Sun2 SUN domain-containing protein 2, Mus musculus (entries 1 to 211 of 422)

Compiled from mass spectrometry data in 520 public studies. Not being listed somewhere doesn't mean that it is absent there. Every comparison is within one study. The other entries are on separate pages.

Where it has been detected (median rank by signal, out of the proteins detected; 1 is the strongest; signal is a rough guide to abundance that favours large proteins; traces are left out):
- bone marrow neutrophils [rank 68 of 3700 (4 studies, 50 to 140)]
- bone marrow myeloid cells [rank 42 of 300 (1 study)]
- lineage-negative bone marrow cells [rank 160 of 4000 (1 study)]
- lung neutrophils [rank 170 of 4000 (2 studies, 78 to 270)]
- naive CD8+ T cells [rank 200 of 4700 (2 studies, 110 to 290)]
- naive CD4+ T cells [rank 180 of 3500 (4 studies, 110 to 240)]
- blood basophils [rank 200 of 3700 (1 study)]
- forearm bone [rank 290 of 6400 (1 study)]
- pelvis [rank 290 of 6100 (1 study)]
- femur [rank 300 of 6200 (1 study)]
- Hoxb8-derived neutrophils [rank 260 of 3900 (1 study)]
- blood myeloid cells [rank 330 of 6000 (1 study)]
- calvaria [rank 300 of 4600 (1 study)]
- myeloid-derived suppressor cells [rank 84 of 340 (1 study)]
- splenic CD4+ T cells [rank 200 of 1700 (1 study)]
- spleen B cells [rank 390 of 5900 (2 studies, 350 to 420)]
- bone marrow monocytes [rank 320 of 4100 (1 study)]
- T cells [rank 360 of 5100 (4 studies, 140 to 1400)]
- mesangial cells [rank 320 of 3500 (1 study)]
- bone marrow inflammatory monocytes [rank 460 of 6700 (1 study)]
- CD4+ T cells [rank 440 of 6100 (9 studies, middle half 330 to 720)]
- induced regulatory T cells [rank 350 of 3800 (1 study)]
- monocytic MDSCs [rank 260 of 1900 (1 study)]
- glomerular endothelial cells [rank 400 of 4000 (1 study)]
- liver-recruited macrophages [rank 440 of 4600 (1 study)]
- B cells [rank 530 of 6000 (3 studies, 290 to 880)]
- synovial fluid [rank 310 of 2000 (1 study)]
- bone marrow [rank 380 of 2600 (5 studies, 160 to 550)]
- natural killer cells [rank 490 of 4600 (2 studies, 340 to 640)]
- marginal zone B cells [rank 520 of 4900 (1 study)]
- splenic marginal zone B cells [rank 520 of 4900 (1 study)]
- AML cells [rank 560 of 5600 (1 study)]
- γδT17 cells [rank 610 of 6100 (1 study)]
- kidney abscess (Mus musculus with Staphylococcus aureus) [rank 360 of 2100 (1 study)]
- bone marrow pro/pre-B cells [rank 520 of 4200 (1 study)]
- blood progenitor cells [rank 740 of 8300 (1 study)]
- peritoneal mast cells [rank 600 of 4700 (1 study)]
- T-cell blasts [rank 570 of 4100 (1 study)]
- spinal cord macrophages [rank 820 of 8400 (1 study)]
- podocytes [rank 660 of 5500 (2 studies, 360 to 970)]
- activated CD4+ T cells [rank 620 of 4600 (2 studies, 550 to 680)]
- activated B cells [rank 800 of 7800 (2 studies, 610 to 1000)]
- fibroblasts [rank 730 of 6400 (2 studies, 540 to 930)]
- thoracic aorta [rank 610 of 4400 (2 studies, 570 to 650)]
- diaphragm [rank 720 of 6100 (1 study)]
- glomeruli [rank 940 of 9700 (1 study)]
- cortical thymic epithelial cells [rank 560 of 2900 (1 study)]
- aortic root [rank 510 of 2400 (1 study)]
- CD8+ T cells [rank 850 of 6600 (13 studies, middle half 560 to 1100)]
- hematopoietic progenitor cells [rank 850 of 6600 (1 study)]
- aorta [rank 630 of 3600 (5 studies, 360 to 1700)]
- leukemia stem cells [rank 820 of 6100 (2 studies, 250 to 1400)]
- thymus [rank 950 of 7800 (3 studies, 940 to 1300)]
- aortic arch [rank 480 of 1900 (2 studies, 440 to 510)]
- splenic red pulp macrophages [rank 880 of 6400 (1 study)]
- osteoclasts [rank 640 of 3400 (1 study)]
- alveolar type 2 cells [rank 680 of 3700 (1 study)]
- intestinal smooth muscle [rank 360 of 960 (1 study)]
- Th2 cells [rank 990 of 7200 (2 studies, 910 to 1100)]
- lymph node fibroblastic reticular cells [rank 630 of 2800 (1 study)]
- mIMCD-3 cells [rank 820 of 4700 (1 study)]
- ear dermis [rank 550 of 2000 (1 study)]
- abscess interface (Mus musculus with Staphylococcus aureus) [rank 580 of 2200 (1 study)]
- hematopoietic stem cells [rank 500 of 1500 (3 studies, 360 to 510)]
- preosteoclasts [rank 960 of 5600 (1 study)]
- quadriceps muscle [rank 720 of 3100 (3 studies, 520 to 1500)]
- cytotoxic T cells [rank 1100 of 6600 (5 studies, 640 to 1100)]
- skeletal muscle fibers [rank 420 of 1000 (2 studies, 380 to 460)]
- microglia [rank 1000 of 6000 (9 studies, middle half 610 to 1200)]
- inhibitory forebrain neurons [rank 810 of 3800 (1 study)]
- MutuDC cells [rank 1100 of 6400 (1 study)]
- kidney glomerulus [rank 1300 of 8800 (1 study)]
- peritoneal exudate cells [rank 960 of 4700 (1 study)]
- lymph node T cells [rank 1200 of 7000 (1 study)]
- forebrain [rank 1200 of 7600 (1 study)]
- cardiomyocytes [rank 880 of 3900 (2 studies, 840 to 930)]
- dorsal root ganglion macrophages [rank 610 of 1900 (1 study)]
- bone marrow-derived dendritic cells [rank 770 of 2900 (2 studies, 760 to 770)]
- bone marrow-derived dendritic cells (Mus musculus with Murine coronavirus) [rank 730 of 2600 (1 study)]
- spleen [rank 1200 of 6300 (12 studies, middle half 710 to 1600)]
- MEF cells [rank 1100 of 5100 (1 study)]
- forepaw [rank 880 of 3500 (1 study)]
- muscle stem cells [rank 1100 of 5900 (2 studies, 840 to 1400)]
- back skin dermis [rank 650 of 1900 (1 study)]
- CLU177 cells [rank 970 of 4100 (1 study)]
- mast cells [rank 1200 of 6600 (1 study)]
- flexor digitorum brevis muscle [rank 620 of 1700 (1 study)]
- C2C12 cells [rank 1300 of 7200 (1 study)]
- intestinal villus [rank 500 of 1000 (1 study)]
- extensor digitorum longus muscle [rank 920 of 3400 (2 studies, 650 to 1200)]
- paw skin [rank 1300 of 6900 (2 studies, 1300 to 1400)]
- colon epithelium (Mus musculus with Citrobacter rodentium) [rank 1300 of 6300 (1 study)]
- liver endothelial cells [rank 1000 of 4100 (1 study)]
- Hoxb8-FL cells [rank 840 of 2600 (1 study)]
- embryonic fibroblasts [rank 1300 of 5900 (22 studies, middle half 1100 to 1700)]
- soleus muscle [rank 1200 of 4800 (5 studies, 680 to 1900)]
- lung endothelial cells [rank 510 of 900 (1 study)]
- middle cerebral artery [rank 560 of 1100 (1 study)]
- gastrocnemius muscle [rank 940 of 3100 (6 studies, 350 to 1200)]
- back skin [rank 1000 of 3600 (1 study)]
- tenocytes [rank 1400 of 6200 (1 study)]
- superior mesenteric artery [rank 870 of 2400 (1 study)]
- embryo head [rank 1500 of 7400 (1 study)]
- preMegE bone marrow progenitors [rank 1200 of 4200 (1 study)]
- glomerulus [rank 1200 of 4200 (5 studies, 450 to 1500)]
- lung tumor [rank 1300 of 5000 (2 studies, 950 to 1700)]
- NIH-3T3 cells [rank 1300 of 4900 (7 studies, 340 to 2400)]
- cardiac endothelial cells [rank 860 of 2100 (1 study)]
- skin [rank 1000 of 2700 (3 studies, 670 to 1200)]
- bone marrow-derived macrophages [rank 1400 of 5100 (11 studies, middle half 1100 to 1400)]
- triceps brachii muscle [rank 870 of 2000 (1 study)]
- ovary [rank 1600 of 6900 (2 studies, 1100 to 2200)]
- heart left ventricle [rank 1300 of 4600 (4 studies, 560 to 2200)]
- right atrium [rank 1500 of 5500 (2 studies, 1300 to 1700)]
- J774A.1 cells [rank 1500 of 5900 (1 study)]
- E0771 cells [rank 1600 of 6000 (1 study)]
- pre-B cells [rank 1100 of 3000 (2 studies, 1100 to 1200)]
- EpH4 cells [rank 870 of 1800 (1 study)]
- macrophages [rank 1500 of 5500 (2 studies, 1300 to 1800)]
- cortical GFP-negative cells [rank 1300 of 3900 (2 studies, 1100 to 1400)]
- brain endothelial cells [rank 1400 of 4300 (5 studies, 890 to 2600)]
- activated splenocytes [rank 1500 of 5000 (1 study)]
- primary myoblasts [rank 1500 of 5000 (2 studies, 1000 to 2000)]
- left atrium [rank 1500 of 5300 (2 studies, 1400 to 1700)]
- LSK hematopoietic stem and progenitor cells [rank 830 of 1500 (1 study)]
- liver sinusoidal endothelial cells [rank 1700 of 6500 (1 study)]
- circle of Willis [rank 1400 of 4000 (1 study)]
- KP-1 cells [rank 1300 of 3600 (1 study)]
- immortalized bone marrow-derived macrophages [rank 1600 of 5700 (2 studies, 1200 to 2000)]
- Th17 cells [rank 1500 of 4600 (2 studies, 1000 to 2000)]
- cecal submucosal edema [rank 990 of 2100 (1 study)]
- muscle-tendon junction [rank 1300 of 3400 (1 study)]
- tendon [rank 1200 of 3000 (2 studies, 1100 to 1300)]
- lung [rank 1700 of 5700 (16 studies, middle half 1200 to 2000)]
- cardiac outflow tract [rank 1800 of 6200 (1 study)]
- left ventricle [rank 1600 of 4800 (5 studies, 1100 to 2200)]
- Hoxb8 progenitor cells [rank 1600 of 4800 (1 study)]
- right ventricle [rank 1600 of 4800 (4 studies, 1300 to 2300)]
- Ba/F3 cells [rank 1600 of 4900 (3 studies, 930 to 2500)]
- cultured microglia [rank 1900 of 7000 (1 study)]
- skeletal muscle [rank 1400 of 3300 (13 studies, middle half 980 to 1400)]
- cortical neurons (Mus musculus with West Nile virus) [rank 1700 of 4800 (1 study)]
- NCU10K cells [rank 1400 of 3600 (1 study)]
- Y1 cells [rank 1400 of 3400 (1 study)]
- ML-1 cells [rank 2000 of 7000 (1 study)]
- cortical astrocytes [rank 1900 of 6500 (1 study)]
- immortalized macrophages [rank 1700 of 4900 (1 study)]
- muscle satellite cells [rank 1300 of 2700 (1 study)]
- hepatocytes [rank 2100 of 7100 (2 studies, 1900 to 2200)]
- activated T cells [rank 1200 of 2300 (1 study)]
- lung fibroblasts [rank 2100 of 7100 (1 study)]
- fetal liver HSPCs [rank 1500 of 3800 (1 study)]
- IMG microglial cells [rank 2200 of 7700 (2 studies, 1800 to 2500)]
- spinal cord stem cell cultures [rank 1700 of 4900 (1 study)]
- subcutaneous adipose tissue [rank 2300 of 8700 (1 study)]
- dorsal root ganglion [rank 2200 of 7900 (3 studies, 1800 to 2300)]
- peritoneal macrophages [rank 2100 of 6800 (1 study)]
- distal colon [rank 2000 of 6000 (1 study)]
- tibialis anterior muscle [rank 1100 of 2000 (3 studies, 1000 to 1200)]
- heart [rank 1600 of 4000 (24 studies, middle half 1200 to 2000)]
- visceral adipose tissue [rank 2400 of 8700 (1 study)]
- calvarial osteoblasts [rank 1800 of 4800 (1 study)]
- cerebral microvessels [rank 1300 of 2300 (1 study)]
- saliva [rank 1400 of 2700 (1 study)]
- spermatogonia [rank 2000 of 5900 (2 studies, 1900 to 2200)]
- neural stem cells [rank 2100 of 6500 (2 studies, 1400 to 2900)]
- granulosa cells [rank 1500 of 3200 (1 study)]
- stomach [rank 2400 of 7700 (3 studies, 2000 to 2800)]
- RAW264.7 cells [rank 1900 of 5100 (4 studies, 1400 to 2900)]
- sciatic nerve [rank 2300 of 7000 (3 studies, 2100 to 2500)]
- muscle [rank 1600 of 3500 (2 studies, 1500 to 1600)]
- KPK cells [rank 1600 of 3700 (1 study)]
- colon (Mus musculus with Citrobacter rodentium) [rank 1900 of 4700 (1 study)]
- Hoxb8-derived macrophages [rank 1900 of 5100 (2 studies, 1600 to 2300)]
- nucleus pulposus [rank 1800 of 4300 (1 study)]
- astrocytes [rank 2300 of 6800 (2 studies, 2000 to 2600)]
- skin fibroblasts [rank 2000 of 5400 (1 study)]
- bEnd.3 cells [rank 2100 of 5300 (2 studies, 1500 to 2600)]
- N9 microglia [rank 2200 of 6300 (1 study)]
- Neuro-2a cells [rank 2400 of 6900 (3 studies, 2200 to 2700)]
- B16-F10 cells [rank 2500 of 7400 (1 study)]
- testis [rank 2400 of 6600 (6 studies, 1200 to 3600)]
- pulmonary artery smooth muscle cells [rank 1400 of 2200 (1 study)]
- cortical cultures (Mus musculus with Human alphaherpesvirus 1) [rank 1900 of 4100 (1 study)]
- colon [rank 2000 of 4400 (8 studies, middle half 1600 to 2200)]
- TtT/GF cells [rank 1300 of 2000 (1 study)]
- gonadal white adipocytes [rank 2600 of 7600 (1 study)]
- AML12 cells [rank 2300 of 5800 (2 studies, 1400 to 3200)]
- small cell lung cancer cells [rank 2300 of 5700 (1 study)]
- C2C12 myotubes [rank 1900 of 3800 (3 studies, 1300 to 2200)]
- colon epithelial cells [rank 2100 of 4700 (5 studies, 1200 to 3200)]
- RAW264.7 cells (Mus musculus with Streptococcus suis) [rank 1600 of 2800 (1 study)]
- kidney [rank 2300 of 5800 (17 studies, middle half 2000 to 2900)]
- GT1-7 cells [rank 2000 of 4200 (1 study)]
- 3T3-L1 adipocytes [rank 1700 of 3000 (1 study)]
- lung adenocarcinoma cells [rank 2400 of 5500 (1 study)]
- jejunum [rank 2800 of 7600 (2 studies, 2600 to 3100)]
- pericytes [rank 2300 of 5000 (1 study)]
- ileum [rank 2600 of 6100 (1 study)]
- anterior presomitic mesoderm [rank 2900 of 7500 (1 study)]
- adipose tissue [rank 2700 of 6500 (1 study)]
- Pfa1 embryonic fibroblasts [rank 1700 of 2800 (1 study)]
- NSC-34 cells [rank 2600 of 6300 (1 study)]
- intestinal crypts [rank 2000 of 3800 (2 studies, 1400 to 2700)]
- embryonic cerebral cortex [rank 2600 of 6200 (2 studies, 2300 to 3000)]
- forebrain excitatory neurons [rank 2300 of 4700 (1 study)]
- hepatoma cells [rank 3100 of 8600 (1 study)]
- sublingual gland [rank 2100 of 3900 (1 study)]
- CGR8 cells [rank 2600 of 6000 (1 study)]
- LLC cells [rank 2500 of 5500 (1 study)]
- proximal colon [rank 2700 of 5900 (1 study)]